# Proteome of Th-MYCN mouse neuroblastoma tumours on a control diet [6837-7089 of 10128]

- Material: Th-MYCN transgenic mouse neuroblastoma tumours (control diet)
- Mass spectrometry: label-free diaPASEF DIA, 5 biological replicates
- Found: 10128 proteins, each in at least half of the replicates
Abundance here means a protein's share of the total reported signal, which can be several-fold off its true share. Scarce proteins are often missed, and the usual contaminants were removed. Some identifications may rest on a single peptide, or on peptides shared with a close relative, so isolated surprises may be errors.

AP-1 complex subunit gamma-like 2 (Ap1g2): 5.5 ppm; Fructosamine-3-kinase (Fn3k): 5.5 ppm; Calcium/calmodulin-dependent protein kinase type IV (Camk4): 5.5 ppm; Mitochondrial tRNA-specific 2-thiouridylase 1 (Trmu): 5.5 ppm; SHC-transforming protein 2 (Shc2): 5.5 ppm; GTP-binding protein Di-Ras1 (Diras1): 5.5 ppm; Zinc finger CCCH-type antiviral protein 1-like (Zc3hav1l): 5.5 ppm; 2-hydroxyacyl-CoA lyase 2 (Ilvbl): 5.5 ppm; NGFI-A-binding protein 2 (Nab2): 5.5 ppm; Nuclear receptor coactivator 1 (Ncoa1): 5.5 ppm; C-type mannose receptor 2 (Mrc2): 5.5 ppm; FYVE, RhoGEF and PH domain-containing protein 1 (Fgd1): 5.5 ppm; TGF-beta-activated kinase 1 and MAP3K7-binding protein 2 (Tab2): 5.5 ppm; Transmembrane protein 192 (Tmem192): 5.5 ppm; DNA excision repair protein ERCC-1 (Ercc1): 5.5 ppm; Zinc finger protein 266 (Zfp266): 5.5 ppm; Coiled-coil and C2 domain-containing protein 2A (Cc2d2a): 5.5 ppm; MSL complex subunit 3 (Msl3): 5.5 ppm; Zinc finger homeobox protein 4 (Zfhx4): 5.5 ppm; Differentially expressed in FDCP 6 (Def6): 5.5 ppm; Neuroserpin (Serpini1): 5.5 ppm; Autophagy-related protein 2 homolog A (Atg2a): 5.5 ppm.
Synapse differentiation-inducing gene protein 1 (Syndig1): 5.5 ppm; Cytoplasmic polyadenylation element-binding protein 3 (Cpeb3): 5.5 ppm; Nuclear speckle splicing regulatory protein 1 (Nsrp1): 5.5 ppm; Sal-like protein 2 (Sall2): 5.5 ppm; Microtubule-associated protein 9 (Map9): 5.5 ppm; Desmoplakin (Dsp): 5.5 ppm; Thymidine kinase 2, mitochondrial (Tk2): 5.5 ppm; Protein capicua homolog (Cic): 5.5 ppm; SID1 transmembrane family member 2 (Sidt2): 5.4 ppm; BTB domain containing 2 (Btbd2): 5.4 ppm; Choline transporter-like protein 1 (Slc44a1): 5.4 ppm; Metallophosphoesterase MPPED2 (Mpped2): 5.4 ppm; F-box/LRR-repeat protein 19 (Fbxl19): 5.4 ppm; E3 ubiquitin-protein ligase PPP1R11 (Ppp1r11): 5.4 ppm; Trafficking protein particle complex 2B (Trappc2b): 5.4 ppm; RCC1-like G exchanging factor-like protein (Rcc1l): 5.4 ppm; Galactose-1-phosphate uridylyltransferase (Galt): 5.4 ppm; Zinc finger protein 407 (Zfp407): 5.4 ppm; Protein kinase C-binding protein NELL2 (Nell2): 5.4 ppm; Protein EFR3 homolog A (Efr3a): 5.4 ppm; Tryptophan--tRNA ligase, mitochondrial (Wars2): 5.4 ppm; Phosphodiesterase (Pde1b): 5.4 ppm.
Kynurenine formamidase (Afmid): 5.4 ppm; Nck-associated protein 5-like (Nckap5l): 5.4 ppm; Glucoside xylosyltransferase 1 (Gxylt1): 5.4 ppm; Mitotic checkpoint serine/threonine-protein kinase BUB1 (Bub1): 5.4 ppm; Ciliogenesis and planar polarity effector 2 (Cplane2): 5.4 ppm, seen in 3 of 5; Breast cancer type 1 susceptibility protein homolog (Brca1): 5.4 ppm; Actin-binding LIM protein 1 (Ablim1): 5.4 ppm; Protein aurora borealis (Bora): 5.4 ppm; Glutamyl aminopeptidase (Enpep): 5.4 ppm; Cilia- and flagella-associated protein 251 (Cfap251): 5.4 ppm; Sulfotransferase (Sult1a1): 5.4 ppm; Nocturnin (Noct): 5.4 ppm; ORM1-like protein 1 (Ormdl1): 5.4 ppm; Cytosolic phospholipase A2 gamma (Pla2g4c): 5.4 ppm; OTU domain-containing protein 5 (Otud5): 5.4 ppm; Dol-P-Man:Man(7)GlcNAc(2)-PP-Dol alpha-1,6-mannosyltransferase (Alg12): 5.4 ppm; Ubiquitin carboxyl-terminal hydrolase MINDY-1 (Mindy1): 5.4 ppm; Protein FAM133B (Fam133b): 5.4 ppm; Kinesin-associated protein 3 (Kifap3): 5.4 ppm; ATPase family AAA domain-containing protein 5 (Atad5): 5.4 ppm; Retinaldehyde dehydrogenase 3 (Aldh1a3): 5.4 ppm; Immunoglobulin superfamily member 3 (Igsf3): 5.4 ppm.
Ninjurin-1 (Ninj1): 5.3 ppm; Large ribosomal subunit protein bL35m (Mrpl35): 5.3 ppm; Centrosomal protein of 68 kDa (Cep68): 5.3 ppm; E3 ubiquitin-protein ligase NRDP1 (Rnf41): 5.3 ppm, seen in 4 of 5; Suppression of tumorigenicity 18 protein (St18): 5.3 ppm; BLOC-1-related complex subunit 7 (Borcs7): 5.3 ppm; tRNA-specific adenosine deaminase 2 (Adat2): 5.3 ppm; ArfGAP with dual PH domains 1 (Adap1): 5.3 ppm; TBC1 domain family member 14 (Tbc1d14): 5.3 ppm; Methyl-CpG-binding domain protein 1 (Mbd1): 5.3 ppm; Zinc finger FYVE domain-containing protein 26 (Zfyve26): 5.3 ppm; Dedicator of cytokinesis protein 6 (Dock6): 5.3 ppm; Retinol dehydrogenase 7 (Rdh7): 5.3 ppm, seen in 3 of 5; 40-kDa huntingtin-associated protein (F8a1): 5.3 ppm; SOSS complex subunit B1 (Nabp2): 5.3 ppm; Zinc finger protein 768 (Znf768): 5.3 ppm; Guanine nucleotide exchange factor VAV2 (Vav2): 5.3 ppm; VWFA and cache domain-containing protein 1 (Cachd1): 5.3 ppm; E3 ubiquitin-protein ligase RLIM (Rlim): 5.3 ppm; Autism susceptibility gene 2 protein homolog (Auts2): 5.3 ppm; DNA-binding protein Ikaros (Ikzf1): 5.3 ppm; Coiled-coil domain containing 92B (Ccdc92b): 5.3 ppm.
Uncharacterized protein C9orf85 homolog (Q9CQ90): 5.3 ppm; tRNA pseudouridine(38/39) synthase (Pus3): 5.3 ppm; Leucine-rich repeat-containing protein 42 (Lrrc42): 5.3 ppm; Zinc finger protein 281 (Znf281): 5.3 ppm; Sodium channel regulatory subunit beta-4 (Scn4b): 5.3 ppm; Caytaxin (Atcay): 5.3 ppm; Sorting nexin-8 (Snx8): 5.3 ppm; Rho GTPase-activating protein 22 (Arhgap22): 5.3 ppm; Putative multispan transmembrane protein (Slc35c1): 5.3 ppm; CXXC-type zinc finger protein 1 (Cxxc1): 5.3 ppm; EGF-containing fibulin-like extracellular matrix protein 1 (Efemp1): 5.3 ppm; Vacuolar protein sorting-associated protein 37C (Vps37c): 5.3 ppm; Ribosomal protein S6 kinase alpha-5 (Rps6ka5): 5.3 ppm; FYN-binding protein 1 (Fyb1): 5.3 ppm; Spindlin interactor and repressor of chromatin-binding protein (Spindoc): 5.3 ppm; Glycerophosphodiester phosphodiesterase domain-containing protein 5 (Gdpd5): 5.3 ppm; Tyrosine-protein kinase receptor UFO (Axl): 5.3 ppm; Cholesterol transporter ABCA5 (Abca5): 5.3 ppm; Thrombospondin-3 (Thbs3): 5.3 ppm; Rho guanine nucleotide exchange factor 11 (Arhgef11): 5.3 ppm; F-box only protein 42 (Fbxo42): 5.3 ppm; Ubiquitin domain-containing protein 2 (Ubtd2): 5.3 ppm.
Coiled-coil domain-containing protein 80 (Ccdc80): 5.3 ppm; Roquin-1 (Rc3h1): 5.3 ppm; Cathelicidin antimicrobial peptide (Camp): 5.3 ppm; Guanylate-binding protein 9 (Gbp9): 5.2 ppm; L-gulonolactone oxidase (Gulo): 5.2 ppm; Inositol hexakisphosphate kinase 1 (Ip6k1): 5.2 ppm; Zinc finger BED domain-containing protein 3 (Zbed3): 5.2 ppm; Translocating chain-associated membrane protein 1-like 1 (Tram1l1): 5.2 ppm; Calcium binding protein 1 (Cabp1): 5.2 ppm; Zinc finger protein 444 (Zfp444): 5.2 ppm; Nuclear receptor subfamily 2 group C member 1 (Nr2c1): 5.2 ppm; Testin (Tes): 5.2 ppm; Sodium/hydrogen exchanger 9 (Slc9a9): 5.2 ppm; Leucine-rich repeat-containing protein 20 (Lrrc20): 5.2 ppm; Protein TMED8 (Tmed8): 5.2 ppm; Peptide-methionine (R)-S-oxide reductase (Msrb3): 5.2 ppm; Sodium/potassium-transporting ATPase subunit beta-2 (Atp1b2): 5.2 ppm; Protein-cysteine N-palmitoyltransferase HHAT-like protein (Hhatl): 5.2 ppm, seen in 4 of 5; Ceramide glucosyltransferase (Ugcg): 5.2 ppm; Hyaluronidase-2 (Hyal2): 5.2 ppm; Collagen alpha-1(VIII) chain (Col8a1): 5.2 ppm; Insulinoma-associated protein 1 (Insm1): 5.2 ppm.
GRB2-associated-binding protein 1 (Gab1): 5.2 ppm; eIF-2-alpha kinase GCN2 (Eif2ak4): 5.2 ppm; THO complex subunit 5 homolog (Thoc5): 5.2 ppm; 18S rRNA aminocarboxypropyltransferase (Tsr3): 5.2 ppm; Ess-2 splicing factor (Ess2): 5.2 ppm; GTP-binding protein 8 (Gtpbp8): 5.2 ppm; RWD domain-containing protein 2B (Rwdd2b): 5.2 ppm; Trinucleotide repeat-containing gene 6C protein (Tnrc6c): 5.2 ppm; Myelin protein zero-like 1 (Mpzl1): 5.2 ppm; cGMP-dependent 3',5'-cyclic phosphodiesterase (Pde2a): 5.2 ppm; Calpain-5 (Capn5): 5.2 ppm; Calcium-responsive transactivator (Ss18l1): 5.2 ppm; DNA-directed RNA polymerase III subunit RPC10 (Polr3k): 5.2 ppm; Palmitoyltransferase ZDHHC21 (Zdhhc21): 5.2 ppm; GTP-binding protein REM 2 (Rem2): 5.2 ppm; 52 kDa repressor of the inhibitor of the protein kinase (Thap12): 5.2 ppm; Protein phosphatase EYA1 (Eya1): 5.2 ppm; Mannan-binding lectin serine protease 1 (Masp1): 5.2 ppm; L-xylulose reductase (Dcxr): 5.2 ppm; Fibroblast growth factor 12 (Fgf12): 5.2 ppm; Sorting nexin-32 (Snx32): 5.2 ppm; Peroxisome biogenesis factor 2 (Pex2): 5.1 ppm.
Polyglutamylase complex subunit TTLL1 (Ttll1): 5.1 ppm; Protein phosphatase 1 regulatory subunit 37 (Ppp1r37): 5.1 ppm; Small ribosomal subunit protein mS37 (Chchd1): 5.1 ppm; Transcription factor COE3 (Ebf3): 5.1 ppm; Ubiquitin-protein ligase E3B (Ube3b): 5.1 ppm; Adhesion G protein-coupled receptor E5 (Adgre5): 5.1 ppm; Glutamate receptor-interacting protein 1 (Grip1): 5.1 ppm; Choline dehydrogenase, mitochondrial (Chdh): 5.1 ppm; BRD4-interacting chromatin-remodeling complex-associated protein-like (Bicral): 5.1 ppm; Cytochrome c oxidase assembly protein COX19 (Cox19): 5.1 ppm; Phosphatidylserine synthase 2 (Ptdss2): 5.1 ppm; DNA oxidative demethylase ALKBH2 (Alkbh2): 5.1 ppm; Tectonin beta-propeller repeat-containing protein 1 (Tecpr1): 5.1 ppm; Poly(A) RNA polymerase GLD2 (Tent2): 5.1 ppm; F-box/LRR-repeat protein 16 (Fbxl16): 5.1 ppm; Calcium uptake protein 1, mitochondrial (Micu1): 5.1 ppm; DDB1- and CUL4-associated factor 4 (Dcaf4): 5.1 ppm; Uncharacterized protein C9orf40 homolog (D030056L22Rik): 5.1 ppm; F-box/LRR-repeat protein 15 (Fbxl15): 5.1 ppm; Ras-related protein M-Ras (Mras): 5.1 ppm; Polyunsaturated fatty acid lipoxygenase ALOX15 (Alox15): 5.1 ppm; mRNA-decapping enzyme 1A (Dcp1a): 5.1 ppm.
F-box only protein 10 (Fbxo10): 5.1 ppm; NHL repeat-containing protein 3 (Nhlrc3): 5.1 ppm; Centromere protein S (Cenps): 5.1 ppm; Zinc finger protein 76 (Znf76): 5.1 ppm; LysM and putative peptidoglycan-binding domain-containing protein 1 (Lysmd1): 5.1 ppm; RAS protein activator like 2 (Rasal2): 5.1 ppm; Calpain-6 (Capn6): 5.1 ppm; Protein FMC1 homolog (Fmc1): 5.1 ppm; SKA complex subunit 1 (Ska1): 5.1 ppm; Man(5)GlcNAc(2)-PP-dolichol translocation protein RFT1 (Rft1): 5.1 ppm; Three-prime repair exonuclease 1 (Trex1): 5.1 ppm; T cell lymphoma invasion and metastasis 1 (Tiam1): 5.1 ppm; Vacuolar protein sorting-associated protein 8 homolog (Vps8): 5.1 ppm; Mitotic spindle assembly checkpoint protein MAD2B (Mad2l2): 5.1 ppm; tRNA-queuosine alpha-mannosyltransferase (Gtdc1): 5.1 ppm; Tripartite motif-containing protein 59 (Trim59): 5.1 ppm; Neuroendocrine convertase 2 (Pcsk2): 5.1 ppm; TATA box-binding protein-associated factor RNA polymerase I subunit B (Taf1b): 5.1 ppm; Protein kish-B (Tmem167b): 5.1 ppm, seen in 4 of 5; Octanoyl-[acyl-carrier-protein]:protein N-octanoyltransferase LIPT2, mitochondrial (Lipt2): 5.1 ppm; Nucleotide exchange factor SIL1 (Sil1): 5.1 ppm; Gamma-interferon-inducible lysosomal thiol reductase (Ifi30): 5.1 ppm.
Zinc finger protein 260 (Znf260): 5.1 ppm; Nucleotide sugar transporter SLC35B4 (Slc35b4): 5.1 ppm; DNA-directed RNA polymerase III subunit RPC7 (Polr3g): 5.1 ppm; Ragulator complex protein LAMTOR4 (Lamtor4): 5.1 ppm; Transcobalamin-2 (Tcn2): 5.1 ppm; Polyadenylate-binding protein 2 (Pabpn1): 5.1 ppm; Pleckstrin homology domain-containing family A member 6 (Plekha6): 5.1 ppm; TBC1 domain family member 25 (Tbc1d25): 5.1 ppm; Protein Shroom3 (Shroom3): 5.1 ppm; UDP-N-acetylglucosamine transferase subunit ALG13 (Alg13): 5 ppm; FIGNL1-interacting regulator of recombination and mitosis (Firrm): 5 ppm; Protein cereblon (Crbn): 5 ppm; Isochorismatase domain-containing protein 2A (Isoc2a): 5 ppm; Zinc finger and BTB domain-containing protein 45 (Zbtb45): 5 ppm; Ankyrin repeat domain-containing protein 27 (Ankrd27): 5 ppm; Large ribosomal subunit protein uL30m (Mrpl30): 5 ppm; Dual specificity mitogen-activated protein kinase kinase 3 (Map2k3): 5 ppm; Ephrin-B1 (Efnb1): 5 ppm; Peroxisomal coenzyme A diphosphatase NUDT7 (Nudt7): 5 ppm; DNA-directed RNA polymerase III subunit RPC9 (Crcp): 5 ppm; Protein FAM76A (Fam76a): 5 ppm; Protein Shroom2 (Shroom2): 5 ppm.
Iron-sulfur cluster transfer protein NUBPL (Nubpl): 5 ppm; Extracellular superoxide dismutase [Cu-Zn] (Sod3): 5 ppm; Band 4.1-like protein 4A (Epb41l4a): 5 ppm; Calmodulin-lysine N-methyltransferase (Camkmt): 5 ppm; Cytochrome c oxidase subunit 7B, mitochondrial (Cox7b): 5 ppm; Protein SCO1 homolog, mitochondrial (Sco1): 5 ppm; TLE family member 5 (Tle5): 5 ppm; Snurportin-1 (Snupn): 5 ppm; Cell division cycle-associated protein 7 (Cdca7): 5 ppm; Cardiolipin synthase (CMP-forming) (Crls1): 5 ppm; T-box transcription factor TBX2 (Tbx2): 5 ppm; Bone morphogenetic protein receptor type-2 (Bmpr2): 5 ppm; Predicted gene, 56451 (Gm56451): 5 ppm; Calcium-binding and coiled-coil domain-containing protein 1 (Calcoco1): 5 ppm; Interleukin-1 receptor-associated kinase 4 (Irak4): 5 ppm; Sentrin-specific protease 8 (Senp8): 5 ppm; Nuclear protein AMMECR1 (Ammecr1): 5 ppm; Lysosomal thioesterase PPT2 (Ppt2): 5 ppm; Seizure 6-like protein 2 (Sez6l2): 5 ppm; Cytochrome b-245 light chain (Cyba): 5 ppm; FGFR1 oncogene partner 2 homolog (Fgfr1op2): 5 ppm; Mitochondrial mRNA pseudouridine synthase Rpusd3 (Rpusd3): 5 ppm.
Small integral membrane protein 12 (Smim12): 5 ppm; EGF-containing fibulin-like extracellular matrix protein 2 (Efemp2): 5 ppm; Proton-coupled zinc antiporter SLC30A1 (Slc30a1): 5 ppm; Ashwin (Q922M7): 5 ppm; Aminomethyltransferase, mitochondrial (Amt): 5 ppm; Dual specificity protein phosphatase 7 (Dusp7): 5 ppm; Ras-related GTP-binding protein B (Rragb): 5 ppm; GPALPP motifs-containing protein 1 (Gpalpp1): 5 ppm; Zinc finger HIT domain-containing protein 1 (Znhit1): 5 ppm; Coenzyme Q-binding protein COQ10 homolog B, mitochondrial (Coq10a): 5 ppm; TBC1 domain family, member 16 (Tbc1d16): 5 ppm.